# TG 18:0_18:1_22:5

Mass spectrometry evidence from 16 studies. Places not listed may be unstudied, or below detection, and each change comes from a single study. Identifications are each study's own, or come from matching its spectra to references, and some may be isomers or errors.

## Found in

• blood plasma (Mus musculus) | 2 studies
• skeletal muscle (Danio rerio) | 1 study
• whole body (Haemonchus contortus) | 1 study
• dedifferentiated liposarcoma cells (Homo sapiens) | 1 study
• HCT116 spheroids (Homo sapiens) | 1 study
• HT-29 spheroids (Homo sapiens) | 1 study
• U2OS cells (Homo sapiens) | 1 study
• blood plasma (Homo sapiens) | 1 study
• blood (Homo sapiens) | 1 study
• dorsolateral prefrontal cortex (Homo sapiens) | 1 study
• white adipose tissue (Homo sapiens) | 1 study
• adrenal gland (Mus musculus) | 1 study
• eye (Mus musculus) | 1 study
• skeletal muscle (Mus musculus) | 1 study
• small intestine (Mus musculus) | 1 study
• testis (Mus musculus) | 1 study
• liver (Mus musculus) | 1 study
• heart (Mus musculus) | 1 study
• CD8+ T cells (Mus musculus) | 1 study
• bone marrow-derived macrophages (Mus musculus) | 1 study

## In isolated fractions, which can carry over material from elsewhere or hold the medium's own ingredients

• heart, mitochondria (Mus musculus) | 1 study

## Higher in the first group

• LPS plus IFNγ vs untreated [bone marrow-derived macrophages from mice]: 6.5-fold (n=4)
• dimerizer (8 h) vs untreated [human U2OS osteosarcoma cells expressing Dmr-PERK]: 2.2-fold (n=3)
• dimerizer (24 h) vs untreated [human U2OS osteosarcoma cells expressing Dmr-PERK]: 4.3-fold (n=3)